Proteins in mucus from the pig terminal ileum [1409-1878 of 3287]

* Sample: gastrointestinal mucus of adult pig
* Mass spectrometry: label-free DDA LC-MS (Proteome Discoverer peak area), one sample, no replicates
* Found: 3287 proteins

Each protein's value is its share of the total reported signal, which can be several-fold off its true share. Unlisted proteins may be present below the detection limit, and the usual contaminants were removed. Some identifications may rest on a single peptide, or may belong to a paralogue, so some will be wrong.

Rank,Symbol,Protein,Share (ppm)
1409,FAM114A1,Family with sequence similarity 114 member A1,56
1410,TMEM263,Transmembrane protein 263,56
1411,PTPA,Serine/threonine-protein phosphatase 2A activator,56
1412,RPL35A,Uncharacterized protein,56
1413,MRPL3,Large ribosomal subunit protein uL3m,56
1414,STK4,Serine/threonine kinase 4,55
1415,SEC31A,"SEC31 homolog A, COPII coat complex component",55
1416,SACM1L,Phosphatidylinositide phosphatase SAC1 isoform 1,55
1417,SFXN1,Sideroflexin-1,55
1418,CMTM4,CKLF like MARVEL transmembrane domain containing 4,55
1419,SRP54,Signal recognition particle 54 kDa protein,55
1420,PHF6,PHD finger protein 6,55
1421,DDX42,DEAD-box helicase 42,55
1422,WDR5,WD repeat domain 5,55
1423,ITPA,Inosine triphosphatase,54
1424,SLC10A2,Ileal sodium/bile acid cotransporter,54
1425,FBP2,Uncharacterized protein,54
1426,SCFD1,Sec1 family domain containing 1,54
1427,APOA4,Apolipoprotein A-IV,54
1428,MRPL38,"39S ribosomal protein L38, mitochondrial",54
1429,RPL11,Large ribosomal subunit protein uL5,54
1430,DNPEP,Aspartyl aminopeptidase,54
1431,RAD21,Double-strand-break repair protein rad21 homolog,54
1432,ECE1,Endothelin converting enzyme 1,54
1433,ECHDC1,Ethylmalonyl-CoA decarboxylase 1,54
1434,ITIH4,Inter-alpha-trypsin inhibitor heavy chain H4,53
1435,NFS1,Uncharacterized protein,53
1436,ALOX15,Arachidonate 15-lipoxygenase,53
1437,ALYREF,Aly/REF export factor,53
1438,STX4,Syntaxin 4,53
1439,DECR1,Uncharacterized protein,53
1440,BLMH,Bleomycin hydrolase,53
1441,DLD,"Dihydrolipoyl dehydrogenase, mitochondrial",53
1442,SEPHS2,"Selenide, water dikinase 2",53
1443,PLPBP,Pyridoxal phosphate homeostasis protein,53
1444,TCOF1,Treacle ribosome biogenesis factor 1,53
1445,CAPN5,Calpain 5,53
1446,ZNF362,Zinc finger protein 362,53
1447,TXNDC17,Thioredoxin domain containing 17,53
1448,TOP2A,DNA topoisomerase 2-alpha,52
1449,MRPL55,Mitochondrial ribosomal protein L55,52
1450,TJP3,Tight junction protein 3,52
1451,NAPA,NSF attachment protein alpha,52
1452,GPS1,G protein pathway suppressor 1,52
1453,IPO9,Importin 9,52
1454,GATAD2A,GATA zinc finger domain containing 2A,52
1455,LOC100513346,Coronin,52
1456,DSC2,Desmocollin 2,51
1457,CDC5L,Cell division cycle 5 like,51
1458,CFI,Uncharacterized protein,51
1459,RAC1,Rac family small GTPase 1,51
1460,GPA33,Glycoprotein A33,51
1461,SSRP1,FACT complex subunit SSRP1,51
1462,ERP44,Uncharacterized protein,51
1463,MCM4,DNA helicase,51
1464,CHMP4C,Charged multivesicular body protein 4C,51
1465,CSNK1D,Casein kinase 1 delta,51
1466,NDUFV1,"NADH dehydrogenase [ubiquinone] flavoprotein 1, mitochondrial",51
1467,PRPF19,Uncharacterized protein,51
1468,RPS12,Small ribosomal subunit protein eS12,51
1469,CHP1,Calcineurin like EF-hand protein 1,51
1470,LOC106507519,Killer cell lectin-like receptor 8 isoform X1,51
1471,GTF2I,General transcription factor IIi,51
1472,CALU,Calumenin,51
1473,ST6GALNAC1,"ST6 N-acetylgalactosaminide alpha-2,6-sialyltransferase 1",50
1474,UBE4A,Uncharacterized protein,50
1475,PZP,Uncharacterized protein,50
1476,HMOX2,Heme oxygenase 2,50
1477,NACA,Uncharacterized protein,50
1478,ARHGAP27,Rho GTPase activating protein 27,50
1479,RPL24,Ribosomal protein L24,50
1480,XRCC6,X-ray repair cross complementing 6,50
1481,MAGT1,Magnesium transporter 1,50
1482,RBKS,Ribokinase,50
1483,CYBB,NADPH oxidase 2,50
1484,ACY1,Aminoacylase-1,50
1485,LYN,Tyrosine-protein kinase,50
1486,ABCB10,ATP binding cassette subfamily B member 10,50
1487,MZB1,Marginal zone B-and B1-cell-specific protein,50
1488,ATP13A1,Cation-transporting ATPase,49
1489,PPP3CA,Serine/threonine-protein phosphatase,49
1490,SF3A3,Splicing factor 3a subunit 3,49
1491,SYPL1,Synaptophysin like 1,49
1492,MGST2,Microsomal glutathione S-transferase 2,49
1493,SUB1,PC4 domain-containing protein,49
1494,MYLK,"Myosin light chain kinase, smooth muscle",49
1495,DEK,DEK proto-oncogene,49
1496,VTI1A,Vesicle transport through interaction with t-SNAREs 1A,49
1497,FUT8,"Alpha-(1,6)-fucosyltransferase",49
1498,GRPEL1,GrpE protein homolog,49
1499,UFL1,Uncharacterized protein,49
1500,PAPOLA,Poly(A) polymerase,48
1501,ARPC3,Actin-related protein 2/3 complex subunit 3,48
1502,HIBADH,3-hydroxyisobutyrate dehydrogenase,48
1503,CLUH,Clustered mitochondria protein homolog,48
1504,PABPC1,Polyadenylate-binding protein,48
1505,RALB,RAS like proto-oncogene B,48
1506,ANKRD44,Ankyrin repeat domain 44,48
1507,GM2A,GM2 ganglioside activator,48
1508,C1orf210,Chromosome 1 open reading frame 210,48
1509,STRBP,Spermatid perinuclear RNA binding protein,48
1510,ATP5PF,"ATP synthase peripheral stalk subunit F6, mitochondrial",48
1511,ARPIN,Uncharacterized protein,48
1512,FYN,Tyrosine-protein kinase,48
1513,SRC,Tyrosine-protein kinase,48
1514,CSNK2B,Casein kinase II subunit beta,48
1515,KIF13B,Kinesin-like protein,48
1516,SPATS2L,Spermatogenesis associated serine rich 2 like,48
1517,MRPS18A,Mitochondrial ribosomal protein S18A,48
1518,GCN1,GCN1 activator of EIF2AK4,48
1519,NUP62,Nucleoporin 62,47
1520,SNRPE,Small nuclear ribonucleoprotein E,47
1521,SSBP1,Single stranded DNA binding protein 1,47
1522,COL18A1,Collagen type XVIII alpha 1 chain,47
1523,STUB1,STIP1 homology and U-box containing protein 1,47
1524,XPO1,Exportin 1,47
1525,ESYT1,Extended synaptotagmin 1,47
1526,SRSF4,Serine and arginine rich splicing factor 4,47
1527,SUPT16H,FACT complex subunit SPT16,47
1528,LSM14A,Uncharacterized protein,46
1529,M6PR,Cation-dependent mannose-6-phosphate receptor isoform 1,46
1530,GLG1,Golgi glycoprotein 1,46
1531,CSNK1A1,Casein kinase I isoform alpha,46
1532,DOK1,IRS-type PTB domain-containing protein,46
1533,STARD10,StAR related lipid transfer domain containing 10,46
1534,AGMAT,Agmatinase,46
1535,CNIH4,Cornichon family AMPA receptor auxiliary protein 4,46
1536,UBE2J1,UBIQUITIN_CONJUGAT_2 domain-containing protein,46
1537,RAP2A,Ras-related protein Rap-2a,46
1538,ABCE1,ATP binding cassette subfamily E member 1,46
1539,C5,Complement C5a anaphylatoxin,45
1540,SLC25A10,Uncharacterized protein,45
1541,ILVBL,Acetolactate synthase-like protein isoform X2,45
1542,TXNL1,Thioredoxin like 1,45
1543,TGFBI,Transforming growth factor-beta-induced protein ig-h3,45
1544,IRGQ,Immunity related GTPase Q,45
1545,MALSU1,Mitochondrial assembly of ribosomal large subunit 1,45
1546,BCAP29,B cell receptor associated protein 29,45
1547,RIPK1,Receptor interacting serine/threonine kinase 1,45
1548,MESD,Mesoderm development LRP chaperone,45
1549,AZU1,Azurocidin,45
1550,SMS,Spermine synthase,45
1551,ALG2,"ALG2 alpha-1,3/1,6-mannosyltransferase",45
1552,SNX2,Sorting nexin 2,45
1553,TXN2,Thioredoxin 2,45
1554,NCKAP1L,NCK associated protein 1 like,45
1555,PPP2R2A,Serine/threonine-protein phosphatase 2A 55 kDa regulatory subunit B alpha isoform,45
1556,RALA,RAS like proto-oncogene A,44
1557,VPS4A,Uncharacterized protein,44
1558,RTRAF,Uncharacterized protein,44
1559,HAT1,Histone acetyltransferase 1,44
1560,SEC24D,"SEC24 homolog D, COPII coat complex component",44
1561,PTGES3,Prostaglandin E synthase 3,44
1562,CPSF6,Cleavage and polyadenylation specific factor 6,44
1563,ZYX,Zyxin,44
1564,NUP155,Nucleoporin 155,44
1565,PDS5A,PDS5 cohesin associated factor A,44
1566,NCCRP1,Non-specific cytotoxic cell receptor protein 1 homolog (zebrafish),44
1567,SART1,"Spliceosome associated factor 1, recruiter of U4/U6.U5 tri-snRNP",44
1568,NUP214,Nucleoporin 214,44
1569,ECI2,Enoyl-CoA delta isomerase 2,44
1570,TNPO3,Transportin 3,44
1571,BRK1,BRICK1 subunit of SCAR/WAVE actin nucleating complex,44
1572,KRAS,GTPase KRas isoform X2,44
1573,RABEP2,"Rabaptin, RAB GTPase binding effector protein 2",44
1574,PSMD5,"Proteasome 26S subunit, non-ATPase 5",44
1575,TAP1,"Transporter 1, ATP binding cassette subfamily B member",43
1576,RPL34,Large ribosomal subunit protein eL34,43
1577,SMARCD2,Uncharacterized protein,43
1578,PABPC4,Polyadenylate-binding protein,43
1579,ZC3H4,Zinc finger CCCH-type containing 4,43
1580,RFK,Riboflavin kinase,43
1581,PLD3,Phospholipase D family member 3,43
1582,EIF2A,Eukaryotic translation initiation factor 2A,43
1583,CYP3A29,Cytochrome P450 3A29,43
1584,MFAP1,Microfibril associated protein 1,43
1585,PSMD4,"Proteasome 26S subunit, non-ATPase 4",43
1586,ATP6V1H,V-type proton ATPase subunit H,43
1587,AIMP2,Uncharacterized protein,43
1588,MIA3,MIA SH3 domain ER export factor 3,43
1589,LIG1,DNA ligase 1,43
1590,YIPF5,Yip1 domain family member 5,43
1591,GUSB,Beta-glucuronidase,42
1592,PIP4K2C,Phosphatidylinositol-5-phosphate 4-kinase type 2 gamma,42
1593,EML2,EMAP like 2,42
1594,ZNF33B,Uncharacterized protein,42
1595,FKBP5,Peptidylprolyl isomerase,42
1596,SUN2,Sad1 and UNC84 domain containing 2,42
1597,SNU13,Uncharacterized protein,42
1598,PHF3,PHD finger protein 3,42
1599,SKP1,S-phase kinase associated protein 1,42
1600,PALLD,Palladin isoform X1,42
1601,BPNT1,"3'(2'), 5'-bisphosphate nucleotidase 1",42
1602,A0A5G2RE84,Uncharacterized protein,42
1603,DNAJB6,DnaJ heat shock protein family (Hsp40) member B6,42
1604,DIS3,"DIS3 homolog, exosome endoribonuclease and 3'-5' exoribonuclease",41
1605,RTN4,Reticulon 4,41
1606,CCDC6,Coiled-coil domain containing 6,41
1607,FUCA2,Alpha-L-fucosidase,41
1608,SRSF6,Uncharacterized protein,41
1609,NDUFB9,NADH:ubiquinone oxidoreductase subunit B9,41
1610,GSTK1,Glutathione S-transferase kappa,41
1611,DAD1,Dolichyl-diphosphooligosaccharide--protein glycosyltransferase subunit DAD1,41
1612,YLPM1,YLP motif containing 1,41
1613,AP1S1,AP complex subunit sigma,41
1614,TBL2,Transducin beta like 2,41
1615,VSIG1,NACHT domain-containing protein,41
1616,P15980,"SLA class II histocompatibility antigen, DQ haplotype C alpha chain",41
1617,RHOG,Rho-related GTP-binding protein RhoG,41
1618,RCC1,Regulator of chromosome condensation 1,41
1619,DLAT,Uncharacterized protein,41
1620,IST1,IST1 factor associated with ESCRT-III,41
1621,TPP2,Tripeptidyl peptidase 2,41
1622,COASY,Bifunctional coenzyme A synthase,41
1623,FKBP2,Uncharacterized protein,41
1624,SLC25A22,Mitochondrial glutamate carrier 1 isoform X1,41
1625,CRYBG1,Crystallin beta-gamma domain containing 1,41
1626,OARD1,O-acetyl-ADP-ribose deacetylase 1,41
1627,VASP,Vasodilator stimulated phosphoprotein,41
1628,SEC23IP,SEC23 interacting protein,41
1629,PRPF6,Pre-mRNA processing factor 6,40
1630,TAP2,Uncharacterized protein,40
1631,GART,ATP-grasp domain-containing protein,40
1632,PSMD1,26S proteasome non-ATPase regulatory subunit 1,40
1633,FGG,Fibrinogen gamma chain,40
1634,QARS,Glutamine--tRNA ligase,40
1635,PPP6R1,Protein phosphatase 6 regulatory subunit 1,40
1636,WBP11,Uncharacterized protein,40
1637,DIDO1,Death inducer-obliterator 1,40
1638,DDX46,DEAD-box helicase 46,40
1639,SMC1A,Structural maintenance of chromosomes protein,40
1640,C9orf64,Queuosine salvage protein,40
1641,A0A5G2RHK0,B30.2/SPRY domain-containing protein,40
1642,RPS6KA3,Ribosomal protein S6 kinase A3,40
1643,BIN2,Bridging integrator 2,40
1644,ACOT4,Acyl-CoA thioesterase 4,40
1645,MMUT,"Methylmalonyl-CoA mutase, mitochondrial",40
1646,CLU,Clusterin,40
1647,ECPAS,Ecm29 proteasome adaptor and scaffold,40
1648,ADFP,Perilipin,40
1649,SDF4,Stromal cell derived factor 4,39
1650,RBM14,RNA binding motif protein 14,39
1651,ACP2,Uncharacterized protein,39
1652,SORT1,Sortilin,39
1653,TM9SF4,Transmembrane 9 superfamily member,39
1654,ITIH2,Inter-alpha-trypsin inhibitor heavy chain H2,39
1655,KIAA1217,KIAA1217,39
1656,VTA1,Vesicle trafficking 1,39
1657,COPS3,COP9 signalosome subunit 3,39
1658,GORASP2,Golgi reassembly stacking protein 2,39
1659,DAO,D-amino-acid oxidase,39
1660,DR1,Down-regulator of transcription 1,39
1661,TIMM44,Mitochondrial import inner membrane translocase subunit TIM44,39
1662,PRPF40A,Pre-mRNA processing factor 40 homolog A,39
1663,PAFAH1B1,Platelet-activating factor acetylhydrolase IB subunit alpha,39
1664,LOC100521229,Alkaline phosphatase,39
1665,FARSB,B5 domain-containing protein,39
1666,MARK2,Non-specific serine/threonine protein kinase,39
1667,SUCLA2,Succinate--CoA ligase,39
1668,UBAP2L,Ubiquitin associated protein 2 like,39
1669,SPATS2,Spermatogenesis associated serine rich 2,38
1670,YBX2,Y-box binding protein 2,38
1671,ALDH16A1,Aldehyde dehydrogenase 16 family member A1,38
1672,BAX,Uncharacterized protein,38
1673,PPP1R8,Protein phosphatase 1 regulatory subunit 8,38
1674,SPCS3,Signal peptidase complex subunit 3,38
1675,RPIA,Ribose-5-phosphate isomerase,38
1676,PSMD7,"Proteasome 26S subunit, non-ATPase 7",38
1677,XRCC5,X-ray repair cross-complementing protein 5,38
1678,UGP2,UTP--glucose-1-phosphate uridylyltransferase,37
1679,ATG3,Autophagy-related protein 3,37
1680,GDF15,Growth differentiation factor 15,37
1681,LOC110255360,VLIG-type G domain-containing protein,37
1682,GLRX,Glutaredoxin-1,37
1683,ATXN2,Ataxin 2,37
1684,DDRGK1,Uncharacterized protein,37
1685,MRPS22,Mitochondrial ribosomal protein S22,37
1686,TRMT1,tRNA (guanine(26)-N(2))-dimethyltransferase,37
1687,IARS,"Isoleucine--tRNA ligase, cytoplasmic",37
1688,PITRM1,Pitrilysin metallopeptidase 1,37
1689,HNF4A,Hepatocyte nuclear factor 4 alpha,37
1690,MAPRE2,Microtubule associated protein RP/EB family member 2,37
1691,LRRFIP1,LRR binding FLII interacting protein 1,37
1692,RHEB,Uncharacterized protein,37
1693,DIAPH1,Diaphanous related formin 1,37
1694,ADD1,Adducin 1,37
1695,CDX2,Homeobox domain-containing protein,37
1696,ARF5,ADP-ribosylation factor 5,37
1697,MOGS,Mannosyl-oligosaccharide glucosidase,37
1698,SIDT2,SID1 transmembrane family member 2,36
1699,DPP4,Dipeptidyl peptidase 4,36
1700,SUPT6H,Transcription elongation factor spt6,36
1701,ITPK1,"Inositol 1,3,4-triphosphate 5/6 kinase",36
1702,CTCF,CCCTC-binding factor,36
1703,SPOUT1,SPOUT domain containing methyltransferase 1,36
1704,C5orf51,Chromosome 5 open reading frame 51,36
1705,COPZ1,Coatomer protein complex subunit zeta 1,36
1706,S100A14,Protein S100-A14 isoform X1,36
1707,SNAP23,Synaptosomal-associated protein,36
1708,SYNE2,Spectrin repeat containing nuclear envelope protein 2,36
1709,DOCK1,Dedicator of cytokinesis 1,36
1710,ANKRD6,Ankyrin repeat domain 6,36
1711,GOLM1,Golgi membrane protein 1,36
1712,CKMT2,"Creatine kinase, mitochondrial 2",36
1713,PPIL2,Peptidylprolyl isomerase like 2,36
1714,WDR74,WD repeat-containing protein 74 isoform X3,36
1715,ESRP1,Epithelial splicing regulatory protein 1,36
1716,SPON1,Spondin 1,36
1717,LACTB2,Endoribonuclease LACTB2,36
1718,MAD2L1,Mitotic arrest deficient 2 like 1,36
1719,MEF2D,Myocyte enhancer factor 2D,35
1720,LRRC1,Leucine rich repeat containing 1,35
1721,SNRPC,U1 small nuclear ribonucleoprotein C,35
1722,LOC100518097,SH2 domain-containing protein,35
1723,NUP210,Nucleoporin 210,35
1724,INPP5D,Inositol polyphosphate-5-phosphatase D,35
1725,ARHGAP18,Rho GTPase activating protein 18,35
1726,ITSN1,Intersectin 1,35
1727,MAN2B1,Alpha-mannosidase,35
1728,EEA1,Early endosome antigen 1,35
1729,RAB27A,Ras-related protein Rab-27A,35
1730,STAU1,Staufen double-stranded RNA binding protein 1,35
1731,BUD31,BUD31 homolog,35
1732,GSTZ1,Glutathione S-transferase zeta 1,35
1733,MAPK9,Mitogen-activated protein kinase,35
1734,ADNP,Activity dependent neuroprotector homeobox,35
1735,YME1L1,AAA domain-containing protein,35
1736,RRP12,Ribosomal RNA processing 12 homolog,35
1737,VPS45,Uncharacterized protein,35
1738,PRPS1,Uncharacterized protein,35
1739,SERPING1,Serpin family G member 1,35
1740,RAB9A,"RAB9A, member RAS oncogene family",35
1741,ACSF3,Acyl-CoA synthetase family member 3,35
1742,SERHL2,Serine hydrolase like 2,35
1743,ERO1A,ERO1-like protein alpha,35
1744,OXA1L,OXA1L mitochondrial inner membrane protein,35
1745,LOC100157391,Mitochondrial import inner membrane translocase subunit TIM23,34
1746,TMED4,Transmembrane p24 trafficking protein 4,34
1747,ASCC3,Activating signal cointegrator 1 complex subunit 3,34
1748,MAGOH,"Mago homolog, exon junction complex subunit",34
1749,UBE2I,Uncharacterized protein,34
1750,RETNLB,Resistin-like beta,34
1751,SAP30L,SAP30 like,34
1752,PPM1A,"Protein phosphatase, Mg2+/Mn2+ dependent 1A",34
1753,NCBP1,Nuclear cap binding protein subunit 1,34
1754,OAS2,2'-5'-oligoadenylate synthetase 2,34
1755,HPRT1,Hypoxanthine-guanine phosphoribosyltransferase,34
1756,CPPED1,Serine/threonine-protein phosphatase CPPED1,34
1757,A0A287AX82,Ig-like domain-containing protein,34
1758,LGALS1,Galectin,34
1759,DHODH,"Dihydroorotate dehydrogenase (quinone), mitochondrial",34
1760,ITM2B,Integral membrane protein 2B,34
1761,PSMC4,"Proteasome 26S subunit, ATPase 4",34
1762,UBXN4,UBX domain protein 4,33
1763,ARFGAP3,ADP ribosylation factor GTPase activating protein 3,33
1764,C2,Uncharacterized protein,33
1765,NIPSNAP1,Nipsnap homolog 1,33
1766,GFM1,"Elongation factor G, mitochondrial",33
1767,RCC2,Regulator of chromosome condensation 2,33
1768,REEP5,Receptor expression-enhancing protein,33
1769,ZW10,Zw10 kinetochore protein,33
1770,ABHD10,Abhydrolase domain containing 10,33
1771,DCAF8,DDB1 and CUL4 associated factor 8,33
1772,A0A287A3T6,Ig-like domain-containing protein,33
1773,DDX23,DEAD-box helicase 23,33
1774,REPIN1,Replication initiator 1,33
1775,PUF60,Poly(U) binding splicing factor 60,32
1776,PVR,Poliovirus receptor,32
1777,SNRNP40,Small nuclear ribonucleoprotein U5 subunit 40,32
1778,DCTN3,Dynactin subunit 3,32
1779,RAP1GDS1,Rap1 GTPase-GDP dissociation stimulator 1,32
1780,ACTL6A,Actin like 6A,32
1781,GLO1,Lactoylglutathione lyase,32
1782,ACTR1A,Actin related protein 1A,32
1783,CD63,CD63 molecule,32
1784,USP14,Ubiquitin specific peptidase 14,32
1785,CHST4,Sulfotransferase,32
1786,PGAM5,"PGAM family member 5, mitochondrial serine/threonine protein phosphatase",32
1787,HARS,Histidyl-tRNA synthetase,32
1788,IFNGR1,Interferon gamma receptor 1,32
1789,RBBP7,"RB binding protein 7, chromatin remodeling factor",32
1790,FGD3,"FYVE, RhoGEF and PH domain containing 3",32
1791,TOMM22,Uncharacterized protein,32
1792,EIF3H,Eukaryotic translation initiation factor 3 subunit H,32
1793,STRAP,Serine/threonine kinase receptor associated protein,32
1794,MRPS28,"28S ribosomal protein S28, mitochondrial",32
1795,JPT2,Uncharacterized protein,32
1796,ILK,Integrin linked kinase,32
1797,METAP2,Methionine aminopeptidase 2,32
1798,CSK,Tyrosine-protein kinase,32
1799,HEBP2,Uncharacterized protein,31
1800,NOSIP,Nitric oxide synthase interacting protein,31
1801,MYO1C,Myosin IC,31
1802,GCC2,GRIP and coiled-coil domain containing 2,31
1803,RO60,"Ro60, Y RNA binding protein",31
1804,MTA2,Metastasis associated 1 family member 2,31
1805,LOC100154044,RRM domain-containing protein,31
1806,POLDIP3,DNA polymerase delta interacting protein 3,31
1807,PPIH,Peptidylprolyl isomerase H,31
1808,GK,Uncharacterized protein,31
1809,SHTN1,Shootin 1,31
1810,PCBD2,Uncharacterized protein,31
1811,A0A287B262,Uncharacterized protein,31
1812,SPINT1,"Serine peptidase inhibitor, Kunitz type 1",31
1813,DNAJC10,DnaJ heat shock protein family (Hsp40) member C10,31
1814,PDIA5,Protein disulfide isomerase family A member 5,31
1815,AARS2,"Alanyl-tRNA synthetase 2, mitochondrial",31
1816,OTUB1,Ubiquitin thioesterase,31
1817,CBX5,Chromobox 5,31
1818,ABCC3,ATP binding cassette subfamily C member 3,31
1819,KLF3,Kruppel-like factor 3,31
1820,DYNC1LI1,Dynein light intermediate chain,31
1821,COLGALT1,Collagen beta(1-O)galactosyltransferase 1,30
1822,SEC24C,"SEC24 homolog C, COPII coat complex component",30
1823,HMGN5,High mobility group nucleosome-binding domain-containing protein 5,30
1824,SCRIB,Protein scribble homolog,30
1825,NASP,Nuclear autoantigenic sperm protein,30
1826,SLC5A1,Sodium/glucose cotransporter 1,30
1827,AKAP9,A-kinase anchoring protein 9,30
1828,PRPF3,Pre-mRNA processing factor 3,30
1829,NSDHL,NAD(P) dependent steroid dehydrogenase-like,30
1830,HIBCH,3-hydroxyisobutyryl-CoA hydrolase,30
1831,TBCD,TFCD_C domain-containing protein,30
1832,TOMM70,Mitochondrial import receptor subunit TOM70,30
1833,PPP1R7,Uncharacterized protein,30
1834,NOX1,NADPH oxidase 1,30
1835,NCBP2,Nuclear cap-binding protein subunit 2,30
1836,FDX1,"Adrenodoxin, mitochondrial",30
1837,CYB5B,Cytochrome b5 heme-binding domain-containing protein,30
1838,FAH,Fumarylacetoacetase,29
1839,GNPDA1,Glucosamine-6-phosphate isomerase,29
1840,EIF4G2,Eukaryotic translation initiation factor 4 gamma 2,29
1841,AHCYL1,Adenosylhomocysteinase like 1,29
1842,AHCYL2,Adenosylhomocysteinase like 2,29
1843,DTD1,Uncharacterized protein,29
1844,FER1L6,Fer-1 like family member 6,29
1845,DKC1,Uncharacterized protein,29
1846,POLA1,"DNA polymerase alpha 1, catalytic subunit",29
1847,MRRF,Mitochondrial ribosome recycling factor,29
1848,LCN2,Uncharacterized protein,29
1849,PKP3,Plakophilin 3,29
1850,CACYBP,Calcyclin binding protein,29
1851,EXOC4,Exocyst complex component 4,29
1852,LSM8,U6 snRNA-associated Sm-like protein LSm8,29
1853,ITPR3,"Inositol 1,4,5-trisphosphate receptor type 3",29
1854,EIF3J,Eukaryotic translation initiation factor 3 subunit J,29
1855,CUTA,CutA divalent cation tolerance homolog,29
1856,ANXA7,Annexin,29
1857,NUDCD2,NudC domain containing 2,29
1858,GALNT10,Polypeptide N-acetylgalactosaminyltransferase,29
1859,ABCB1,Uncharacterized protein,28
1860,FUCA1,Alpha-L-fucosidase,28
1861,GOLIM4,Golgi integral membrane protein 4,28
1862,MRPL37,"39S ribosomal protein L37, mitochondrial",28
1863,SPCS1,Signal peptidase complex subunit 1,28
1864,KPNA3,Karyopherin subunit alpha 3,28
1865,POLD1,DNA polymerase,28
1866,CIB1,Calcium and integrin binding 1,28
1867,GOPC,Uncharacterized protein,28
1868,MMAB,Corrinoid adenosyltransferase,28
1869,CSTF2,Cleavage stimulation factor subunit 2,28
1870,VRK1,VRK serine/threonine kinase 1,28
1871,MPI,Uncharacterized protein,28
1872,GSS,Glutathione synthetase,28
1873,HEPH,Hephaestin,28
1874,MPC2,Mitochondrial pyruvate carrier,28
1875,HAGH,Uncharacterized protein,28
1876,CTTN,Cortactin,28
1877,RIDA,2-iminobutanoate/2-iminopropanoate deaminase,28
1878,STRN,Striatin,28